== Streptomyces coelicolor SCO1548 – Transcription factor zinc-finger domain-containing protein ==

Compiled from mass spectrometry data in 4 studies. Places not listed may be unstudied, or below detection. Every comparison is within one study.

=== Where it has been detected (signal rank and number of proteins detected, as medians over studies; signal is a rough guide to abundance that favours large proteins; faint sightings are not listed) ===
- cultured cells — rank 650 of 1900 (4 studies, 430 to 1100)

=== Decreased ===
- Streptomyces coelicolor colonies grown on SFM agar; strain 2H1I vs wild type: 1.8× (n=3)
- Streptomyces coelicolor colonies grown on SFM agar; strain 8H1B vs wild type: 1.6× (n=3)
- Streptomyces coelicolor colonies grown on SFM agar; strain 9H1A vs wild type: 2.2× (n=3)
- Streptomyces coelicolor colonies grown on SFM agar; strain 9H1B vs wild type: 1.7× (n=3)